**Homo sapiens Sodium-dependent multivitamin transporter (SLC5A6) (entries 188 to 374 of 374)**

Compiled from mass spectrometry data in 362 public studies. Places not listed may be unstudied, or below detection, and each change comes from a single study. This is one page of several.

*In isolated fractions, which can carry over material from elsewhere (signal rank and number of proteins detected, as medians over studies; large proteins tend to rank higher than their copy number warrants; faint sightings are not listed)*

• B-ALL cell lines, cell surface | #100 of 750 (1 study)
• C91/PL cells, virions (Homo sapiens with Human T-lymphotropic virus 1) | #170 of 2100 (1 study)
• lung adenocarcinoma cell lines, membranes | #190 of 2200 (1 study)
• L363 cells, cell surface | #230 of 3000 (1 study)
• HF-TERT fibroblasts, cell surface (Homo sapiens with human cytomegalovirus) | #210 of 1700 (1 study)
• SUP-B15 cells, cell surface | #250 of 2300 (1 study)
• Kelly cells, plasma membrane | #300 of 3400 (1 study)
• OVCAR-8 cells, cell surface | #200 of 1300 (1 study)
• SEM cells, cell surface | #270 of 2400 (1 study)
• IMR-5 cells, plasma membrane | #380 of 4500 (1 study)
• HT-1197 cells, amyloid fraction | #220 of 1500 (1 study)
• BV-173 cells, cell surface | #310 of 2500 (1 study)
• KOPN-8 cells, cell surface | #290 of 2100 (1 study)
• AMO-1 cells, cell surface | #330 of 2600 (3 studies, 210 to 420)
• THP-1 cells, cell surface | #150 of 540 (1 study)
• SH-SY5Y cells, cell surface | #310 of 2300 (1 study)
• plasma cells, cell surface | #420 of 3500 (1 study)
• HaCaT cells, cell surface | #240 of 1100 (1 study)
• MM.1S cells, cell surface | #410 of 2900 (1 study)
• RPMI 8226 cells, cell surface | #420 of 2900 (2 studies, 400 to 440)
• A549 cells, early endosomes (Homo sapiens with Influenza A virus) | #680 of 7400 (1 study)
• amniotic fluid, extracellular vesicles | #460 of 3400 (3 studies, 210 to 770)
• HFFF-TERT fibroblasts, cell surface | #350 of 1900 (2 studies, 340 to 350)
• TOM-1 cells, cell surface | #390 of 2300 (1 study)
• pancreatic stellate cells, cell surface | #380 of 1800 (1 study)
• myeloma plasma cells, cell surface | #420 of 2000 (1 study)
• Ewing sarcoma xenograft tumors, plasma membrane (Homo sapiens with Mus musculus) | #410 of 1800 (1 study)
• SH-SY5Y cells, plasma membrane | #690 of 4600 (1 study)
• BEL-1 cells, cell surface | #500 of 2300 (1 study)
• NLF cells, plasma membrane | #680 of 4300 (1 study)
• SK-N-AS cells, plasma membrane | #700 of 4400 (1 study)
• P493-6 cells, membranes | #660 of 2700 (1 study)
• A549 cells, late endosomes (Homo sapiens with Influenza A virus) | #1100 of 7200 (1 study)
• NGP cells, plasma membrane | #960 of 5500 (1 study)
• SK-BR-3 cells, membranes | #660 of 2500 (1 study)
• U2OS cells, mitochondrial membranes | #840 of 3600 (1 study)
• neuroblastoma xenograft, plasma membrane | #940 of 4300 (1 study)
• SHEP21N cells, membranes | #840 of 3200 (1 study)
• cerebral cortex, microvessels | #1400 of 6100 (1 study)

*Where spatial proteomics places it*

• plasma membrane | U2OS cells, NCI-H322 cells, HEK293 cells, iNeurons, CFBE41o- cells, A549 cells

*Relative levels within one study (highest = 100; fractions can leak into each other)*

• biliary tract cancer cell lines 100, breast cancer cell lines 67, liver cancer cell lines 60, central nervous system cancer cell lines 57, down to kidney cancer cell lines 23
• SK-BR-3 cells 100, HCC1187 cells 85, HCC1954 cells 60, HCC1569 cells 57, down to BT-549 cells 42
• SUM185PE cells 100, HCC2157 cells 55, MDA-MB-468 cells 50, MDA-MB-453 cells 37, down to MDA-MB-231 cells 31
• REH cells cell surface 100, EBV B lymphoblastoid cells cell surface 70, RS4;11 cells cell surface 32, SEM cells cell surface 21, down to BEL-1 cells cell surface 8
• SH-4 cells 100, SK-MEL-3 cells 36, SK-MEL-1 cells 34, G-361 cells 22, down to RPMI-7951 cells 21
• COR-L24 cells 100, KYSE-270 cells 97, SU.86.86 cells 92, TT cells 45
• induced pluripotent stem cells 100, iPSC-derived endothelial cells 12
• HEK293T cells 100, SK-N-AS cells 55, CAL-33 cells 43, Jurkat cells 37
• HuH-1 cells 100, HepG2 cells 78, HuH-6 cells 54, PLC/PRF/5 cells 47, down to SNU-387 cells 5
• MCF7 cells 100, NCI-H2030 cells 76, SK-MEL-147 cells 48, SK-MEL-2 cells 41, down to Jurkat cells 27
• K562 cells 100, A549 cells 31, HepG2 cells 29, MCF7 cells 26, down to GAMG cells 3
• HuH-1 cells 100, HepG2 cells 77, Huh-6 cells 54, PLC/PRF/5 cells 47, down to SNU-387 cells 5
• fractions of neural stem cells: nucleus 100, whole 41, cytosol 31
• K562 cells 100, MOLM-16 cells 63, NOMO-1 cells 49
• fractions of HEK293T cells: REEP5-positive ER membrane vesicles 100, microsomes 53, whole 28

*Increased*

• human A673 Ewing sarcoma cells | 3D culture vs 2D adherent culture, control shGFP cells | 1.4x (n=3)
• adrenal gland tissue from children | adrenocortical tumour vs normal adrenal tissue | 1.7x (n=32)
• human Calu-3 lung adenocarcinoma cells | alpha variant SARS-CoV-2 (7 days) vs not infected | 1.3x (n=3)
• adipocytes differentiated in culture from stromal vascular fraction cells of human subcutaneous adipose tissue | rosiglitazone vs solvent control | 15x (n=7)
• embryoid bodies differentiated from human HS980 embryonic stem cells vs human HS980 embryonic stem cells | embryoid body differentiation vs undifferentiated stem cells | 1.3x (n=3)
• human HEK293T cells | MG132 vs DMSO in cysteine-free medium | 1.9x (n=4)
• lysosomes purified from human HEK293T cells | LYSET knockout vs wild type | 5.5x (n=3)
• human induced pluripotent stem cells 201B7 vs human dermal fibroblasts HDF1388 in culture | iPSC 201B7 vs parental dermal fibroblasts | 11x (n=3)
• human induced pluripotent stem cells differentiated into keratinocytes in culture | day 17 of differentiation vs day 0 | 1.5x (n=5)
• liver tissue from patients with hepatocellular carcinoma | hepatocellular carcinoma tumor vs adjacent non-tumor tissue | 2.4x (n=124)
• human LNCaP prostate cancer cells vs human RWPE-1 benign prostate epithelial cells | LNCaP prostate cancer cells vs benign RWPE-1 cells, both in MEM | 1.8x (n=3)
• early-stage non-small cell lung cancer tumours | squamous cell carcinoma vs adenocarcinoma | 1.4x (n=32)
• human PANC-1 pancreatic cancer cells | PRLX-93936 (500 nM, 10 h) vs DMSO | 1.6x (n=3)
• human RD embryonal rhabdomyosarcoma cells | STAU1 knockdown vs control | 1.8x (n=3)
• human ReNcell neural stem cells differentiated into neurons | day 8 vs day 0 of neuronal induction, 3D culture | 1.5x (n=2)
• human ReNcell neural stem cells differentiated into neurons | day 18 vs day 0 of neuronal induction, 3D culture | 2x (n=2)
• human SW620 colorectal adenocarcinoma cells | Pladienolide B (1.5 nM, 48 h) vs untreated | 1.6x (n=3)

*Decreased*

• human A673 Ewing sarcoma cells with doxycycline-inducible EWSR1-FLI1 shRNA | doxycycline-induced EWSR1-FLI1 knockdown vs untreated | 2.1x (n=3)
• extracellular vesicles isolated from human amniotic fluid | term vs second trimester gestation | 22x (n=6)
• human cerebral organoids derived from stem cells | day 25 vs day 0 of differentiation | 1.7x (n=4)
• human cerebral organoids derived from stem cells | day 43 vs day 0 of differentiation | 1.9x (n=4)
• human cerebral organoids derived from stem cells | day 70 vs day 0 of differentiation | 2x (n=4)
• human cerebral organoids derived from stem cells | day 120 vs day 0 of differentiation | 1.9x (n=4)
• human CHLA-10 Ewing sarcoma cells with doxycycline-inducible EWSR1-FLI1 shRNA | doxycycline-induced EWSR1-FLI1 knockdown vs untreated | 2.1x (n=3)
• embryoid bodies differentiated from human hi12 iPSCs vs human hi12 induced pluripotent stem cells | embryoid bodies vs iPSCs | 1.6x (n=3)
• embryoid bodies differentiated from human H9 embryonic stem cells vs human H9 embryonic stem cells | embryoid body differentiation vs undifferentiated stem cells | 1.5x (n=3)
• FACS-sorted erythroid cells from in vitro differentiation of human CD34+ hematopoietic stem and progenitor cells | polychromatophilic stage vs late basophilic stage | 1.5x (n=4)
• human EW-1 Ewing sarcoma cells with doxycycline-inducible EWSR1-FLI1 shRNA | doxycycline-induced EWSR1-FLI1 knockdown vs untreated | 2x (n=3)
• human EW-7 Ewing sarcoma cells with doxycycline-inducible EWSR1-FLI1 shRNA | doxycycline-induced EWSR1-FLI1 knockdown vs untreated | 2.4x (n=3)
• patient-derived GNS166 glioma stem cells cultured as adherent neural stem cell cultures | 5 µM FRB44 vs untreated | 1.9x (n=4)
• patient-derived GNS166 glioma stem cells cultured as adherent neural stem cell cultures | 5 µM FRB56 vs untreated | 1.9x (n=4)
• human HEK293T cells | chronic heat stress 39 °C for 4 days vs 37 °C, Hsp90α knockout | 1.7x (n=3)
• human HEK293T cells | chronic heat stress 39 °C for 4 days vs 37 °C, Hsp90β knockout | 1.6x (n=3)
• human HT29 colorectal cancer cells | PHD2 and GSTP1 double knockout vs control | 2.2x (n=3)
• NP-40-soluble fraction of human IMR90 lung fibroblasts | replicative senescent vs proliferative | 1.7x (n=4)
• proliferative early-passage human IMR90 lung fibroblasts | serum starvation (0.01% FBS, 1 day) vs complete medium | 1.6x (n=3)
• induced hepatocytes differentiated from human iPSCs in culture vs human induced pluripotent stem cells | induced hepatocytes vs iPSCs, both control | 4x (n=5)
• H9 human embryonic stem cells differentiating into induced neurons by NGN2 induction | day 1 vs day 0 of neuronal differentiation | 1.3x (n=2)
• H9 human embryonic stem cells differentiating into induced neurons by NGN2 induction | day 2 vs day 0 of neuronal differentiation | 1.8x (n=2)
• H9 human embryonic stem cells differentiating into induced neurons by NGN2 induction | day 4 vs day 0 of neuronal differentiation | 2.1x (n=2)
• H9 human embryonic stem cells differentiating into induced neurons by NGN2 induction | day 6 vs day 0 of neuronal differentiation | 2.3x (n=2); this study has 3 more such comparisons
• human iPSC-derived NGN2-induced glial-free excitatory neurons (igNeurons) differentiated from iPSCs | 9 days of differentiation vs undifferentiated iPSCs | 1.9x (n=3)
• human iPSC-derived NGN2-induced glial-free excitatory neurons (igNeurons) differentiated from iPSCs | day 40 neurons vs undifferentiated iPSCs | 1.9x (n=3)
• human iPSC-derived cells carrying doxycycline-inducible NGN2, cultured feeder-free | day 7 of neuronal induction vs undifferentiated iPSCs | 3.3x (n=3)
• human iPSC-derived cells carrying doxycycline-inducible NGN2, cultured feeder-free | day 14 of neuronal induction vs undifferentiated iPSCs | 2x (n=3)
• human iPSC-derived endothelial cells vs human induced pluripotent stem cells | iPSC-derived endothelial cells (day 21) vs undifferentiated iPSCs | 7.2x (n=3)
• human induced pluripotent stem cells differentiated into keratinocytes in culture | passage 0 vs day 17 of differentiation | 2.1x (n=5)
• human KOLF2.1J iPSCs differentiated into neurons in culture | day 3 of neuronal differentiation vs undifferentiated iPSCs | 2.3x (n=5)
• human KOLF2.1J iPSCs differentiated into neurons in culture | day 7 of neuronal differentiation vs undifferentiated iPSCs | 3.1x (n=5)
• human KOLF2.1J iPSCs differentiated into neurons in culture | day 10 of neuronal differentiation vs undifferentiated iPSCs | 2.5x (n=5)
• human KOLF2.1J iPSCs differentiated into neurons in culture | day 14 of neuronal differentiation vs undifferentiated iPSCs | 2.1x (n=5); this study has 2 more such comparisons
• human Ff-I01 iPSCs differentiated into hepatocyte-like cells in 2D culture | day 4 of differentiation vs day 0 iPSCs | 1.7x (n=2)
• human Ff-I01 iPSCs differentiated into hepatocyte-like cells in 2D culture | day 21 of differentiation vs day 0 iPSCs | 1.7x (n=3)
• human jejunal enteroids derived from adult stem cells | apical-out suspension culture vs Matrigel culture, both in differentiation medium for 6 days | 1.9x (n=4)
• human K562 cells with SNORD98 gene inactivated | PMA vs untreated, in SNORD98-inactivated cells | 1.8x (n=4)
• human LUHMES cells differentiated towards neurons in culture | day 15 of differentiation vs day 0, wild type | 2.5x (n=3)
• membrane proteins from human lung adenocarcinoma cell lines | CL1-5 cell line vs CL1-0 cell line | 3.3x (n=3)
• human MCF7 breast cancer cells | STARD7 shRNA knockdown vs control shRNA | 3.1x (n=3)
• human MCF-7 breast cancer cells | human plasma-like medium vs conventional DMEM, both in 2D culture | 1.9x (n=4)
• human MCF7 breast cancer cells | long-term estrogen-deprived (LTED) vs parental, both serum-starved and unstimulated | 2.4x (n=3)
• human MCF7 breast cancer cells | long-term estrogen-deprived (LTED) cells in their own estrogen-free medium vs parental cells in normal medium | 1.9x (n=3)
• human MCF7 breast cancer cells | tamoxifen-resistant (TAMR) cells with 4-hydroxytamoxifen vs parental cells in normal medium | 1.6x (n=3)
• human MCF7 breast cancer cells | long-term estrogen deprivation vs parental regular medium | 2.3x (n=3)
• human MDA-MB-231 breast cancer cells | palbociclib (7 days) vs DMSO, in serum-containing medium | 1.7x (n=2)
• human MDA-MB-231 breast cancer cells | palbociclib (7 days) vs DMSO, serum-free medium for the last 24 h | 1.3x (n=3)
• human MHH-ES-1 Ewing sarcoma cells with doxycycline-inducible EWSR1-FLI1 shRNA | doxycycline-induced EWSR1-FLI1 knockdown vs untreated | 2.8x (n=3)
• human MM.1S multiple myeloma cells | pomalidomide (24 h) vs DMSO | 1.4x (n=2)
• human MM.1S multiple myeloma cells | palbociclib (24 h) vs DMSO | 1.3x (n=2)
• human MM.1S multiple myeloma cells | YKL-06-102 (24 h) vs DMSO | 1.4x (n=2)
• extracellular vesicles secreted by human MOLM-14 acute myeloid leukemia cells | 100 nM crenolanib vs DMSO control | 1.3x (n=3)
• human NB1 neuroblastoma cells | ALKAL2 with lorlatinib vs ALKAL2 alone, 24 h | 1.3x (n=2)
• 3D neural stem cell spheroids derived from human SBAD2 iPSCs by neural induction vs human SBAD2 induced pluripotent stem cells | day 21 neural stem cells vs day 0 iPSCs | quantified only in hiPSC D0 (n=5)
• human pancreatic ductal adenocarcinoma cells | sotorasib (3 days) vs DMSO | 1.5x (n=3)
• human POE Ewing sarcoma cells with doxycycline-inducible EWSR1-FLI1 shRNA | doxycycline-induced EWSR1-FLI1 knockdown vs untreated | 1.8x (n=3)
• human RD-ES Ewing sarcoma cells with doxycycline-inducible EWSR1-FLI1 shRNA | doxycycline-induced EWSR1-FLI1 knockdown vs untreated | 3.9x (n=3)
• human ReNcell neural stem cells differentiated into neurons | day 3 vs day 0 of neuronal induction, 2D culture | 2.2x (n=2)
• human ReNcell neural stem cells differentiated into neurons | day 8 vs day 0 of neuronal induction, 2D culture | 3x (n=2)
• human ReNcell neural stem cells differentiated into neurons | day 18 vs day 0 of neuronal induction, 2D culture | 2.3x (n=2)
• human RH-1 Ewing sarcoma cells with doxycycline-inducible EWSR1-FLI1 shRNA | doxycycline-induced EWSR1-FLI1 knockdown vs untreated | 1.5x (n=3)
• human SEM B-cell acute lymphoblastic leukemia cells carrying an auxin-inducible degron on CTCF | CTCF degradation by IAA (48 h) vs untreated | 1.3x (n=3)
• in vitro differentiated human SGBS adipocytes | 10 µM TBBPA vs DMSO (8 days) | 2.7x (n=4)
• in vitro differentiated human SGBS adipocytes | 10 µM TCBPA vs DMSO (8 days) | 3.6x (n=4)
• human SH-SY5Y neuroblastoma cells | differentiated vs undifferentiated, wild type | 3.3x (n=3)
• human SH-SY5Y neuroblastoma cells | retinoic acid then retinoic acid plus TPA in 10% FBS for 6 days vs undifferentiated | 3.3x (n=3)
• human SH-SY5Y neuroblastoma cells | retinoic acid then retinoic acid plus TPA in 3% FBS for 6 days vs undifferentiated | 2.2x (n=3)
• human SK-ES-1 Ewing sarcoma cells with doxycycline-inducible EWSR1-FLI1 shRNA | doxycycline-induced EWSR1-FLI1 knockdown vs untreated | 1.9x (n=3)
• human SK-HEP-1 hepatocellular carcinoma cells | 3D culture vs 2D culture | 1.9x (n=4)
• human SW620 colorectal adenocarcinoma cells vs human SW480 colorectal adenocarcinoma cells | SW620 vs SW480 cells | 1.7x (n=3)
• human TC-32 Ewing sarcoma cells with doxycycline-inducible EWSR1-FLI1 shRNA | doxycycline-induced EWSR1-FLI1 knockdown vs untreated | 1.8x (n=3)
• intact dorsal forebrain-enriched telencephalic organoids grown from human H9 embryonic stem cells | day 60 vs day 40 | 2.1x (n=3)
• human U1 promonocytic cells latently infected with HIV-1 | DON vs untreated | 1.4x (n=3)
• human U1 promonocytic cells latently infected with HIV-1 | DON plus prostratin vs untreated | 1.5x (n=3)
• human U937 promonocytic cells | DON plus prostratin vs untreated | 1.4x (n=3)

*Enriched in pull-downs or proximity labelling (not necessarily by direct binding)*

• PhastID proximity-labeling streptavidin pull-downs from human A549 cells | wild-type KRAS PhastID pull-down vs no-bait control | quantified only in KRAS WT bait (n=3)
• PhastID proximity-labeling streptavidin pull-downs from human A549 cells | KRAS G12C PhastID pull-down vs no-bait control | quantified only in KRAS G12C bait (n=3)
• PhastID proximity-labeling streptavidin pull-downs from human A549 cells | KRAS G12D PhastID pull-down vs no-bait control | quantified only in KRAS G12D bait (n=3)
• PhastID proximity-labeling streptavidin pull-downs from human A549 cells | KRAS G12V PhastID pull-down vs no-bait control | quantified only in KRAS G12V bait (n=3)
• streptavidin pull-downs of surface proximity-biotinylated proteins from human BLM melanoma cells | anti-PD-L1 proximity biotinylation pull-down vs IgG1 isotype control | 5.5x (n=3)
• anti-FLAG pull-downs from human HaCaT keratinocytes expressing FLAG-tagged dengue virus envelope protein | wild-type envelope pull-down vs control pull-down | quantified only in HaCaT WT E (n=3)
• anti-FLAG pull-downs from human HaCaT keratinocytes expressing FLAG-tagged dengue virus envelope protein | E273T envelope pull-down vs control pull-down | quantified only in HaCaT E273T (n=3)
• BirA*-FLAG bait BioID streptavidin pull-downs from human Flp-In T-REx 293 cells | Kir2.1 wild-type BioID vs transmembrane control BioID | quantified only in Kir2.1 WT (n=3)
• Strep-Tactin pull-downs from human HEK293 Jump-In cells expressing Strep-HA tagged bait | SLC6A8 wild-type pull-down vs GFP alone | quantified only in SLC6A8 WT (n=2)
• cell surface of human 293T cells | biotinylated glycoproteins vs non-biotinylated background, parental cells | 990x (n=4)
• cell surface of human 293T cells | biotinylated glycoproteins vs non-biotinylated background, TECPR2 mutant cells | 1200x (n=4)
• acyl-biotin exchange pull-downs from human HEK293T cells | with hydroxylamine vs without hydroxylamine | quantified only in with hydroxylamine (n=2)
• streptavidin pull-downs with biotinylated monobodies from human K562 cell lysate | D-DAM21 pull-down vs L-DAM21 pull-down | quantified only in D-DAM21 (n=3)
• streptavidin pull-downs of newly synthesized extracellular matrix proteins from human NCI-H358 lung carcinoma cell tumoroids | Ac4GalNAz-labelled pull-down vs vehicle (DMSO) pull-down | quantified only in tumoroid Ac4GalNAz (n=4)
• StcE E447D mucin pull-downs from human OVCAR-3 ovarian cancer cell lysate vs human OVCAR-3 ovarian cancer cell lysate | StcE E447D pull-down vs unenriched lysate | 430x (n=3)
• probe-labelled, click-enriched proteins from human PANC-1 cells overexpressing ZDHHC20 | ZDHHC20(Y181G) vs wild-type ZDHHC20, both labelled with 18-Bz probe | 2.7x (n=4)
• streptavidin pull-downs from patient-derived glioblastoma culture U3047MG | endocytosed biotinylated capture vs control capture, hypoxia | quantified only in Endocytosed hypoxia (n=3)
• StcE E447D mucin pull-downs from human SK-BR-3 breast cancer cell lysate vs human SK-BR-3 breast cancer cell lysate | StcE E447D pull-down vs unenriched lysate | 540x (n=3)
• streptavidin pull-downs from human U87MG glioma cells | surface-biotinylated capture vs control capture, normoxia | quantified only in Surface normoxia (n=3)
• streptavidin pull-downs from human U87MG glioma cells | surface-biotinylated capture vs control capture, hypoxia | quantified only in Surface hypoxia (n=3)
• streptavidin pull-downs from human U87MG glioma cells | endocytosed biotinylated capture vs control capture, normoxia | quantified only in Endocytosed normoxia (n=3)
• streptavidin pull-downs from human U87MG glioma cells | endocytosed biotinylated capture vs control capture, hypoxia | quantified only in Endocytosed hypoxia (n=3)
• anti-Cav-1 pull-downs from human XG-21 myeloma cells vs anti-IgG isotype control pull-downs from human XG-21 myeloma cells | Cav-1 pull-down vs IgG isotype control pull-down | quantified only in Cav-1 IP (n=5)

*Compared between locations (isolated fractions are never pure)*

• cortical brain tissue of healthy adult humans | isolated cerebral vessels vs bulk cortical tissue | 14x higher (n=4)
• conditioned medium of human DiFi colorectal cancer cells grown in a 3D hollow-fiber bioreactor | non-vesicular fraction vs small EVs | quantified only in Small EVs (n=4)
• human HEK293T cells expressing cleavable epitope-tagged REEP5 | microsomes vs cell lysate | 1.5x higher (n=3)
• Homo sapiens | HepG2 cells vs PH5CH hepatocytes | 3.6x higher (n=3)
• Homo sapiens | hiPS cells vs HEK293 cells, both carrying inducible KRAB-dCas9 | 5.4x higher (n=3)
• extracellular vesicles from conditioned medium of human Jurkat cells | 30,000 g pellet vs 10,000 g pellet | 2x higher (n=3)
• extracellular vesicles from conditioned medium of human Jurkat cells | 100,000 g pellet vs 10,000 g pellet | 1.8x higher (n=3)
• extracellular vesicles from human MDA-MB-231 breast cancer cells | MoVes vs small EVs | 1.5x higher (n=3)
• human neural stem cells | nucleus vs cytosol | 2.8x higher (n=4)
• human SW480 colorectal cancer cells | small extracellular vesicles vs cell lysate | quantified only in SW480 sEV (n=3)
• human SW480 colorectal cancer cells | large extracellular vesicles vs cell lysate | quantified only in SW480 lEV (n=3)
• human SW620 colorectal cancer cells | small extracellular vesicles vs cell lysate | quantified only in SW620 sEV (n=3)
• human SW620 colorectal cancer cells | large extracellular vesicles vs cell lysate | quantified only in SW620 lEV (n=3)
• Homo sapiens trophectoderm stem cells | extracellular vesicles vs whole cell lysate | quantified only in EVs (n=6)

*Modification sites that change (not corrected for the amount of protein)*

• S585 phosphorylation (Q9Y289): human SW-480 colorectal adenocarcinoma cells | LB-100 (4 µM, 12 h) vs untreated | 2.2x lower (n=4)
• S608 phosphorylation (Q9Y289): human pluripotent stem cells differentiating into cerebral organoids | 8 days vs 0 min of differentiation | 1.7x lower (n=4)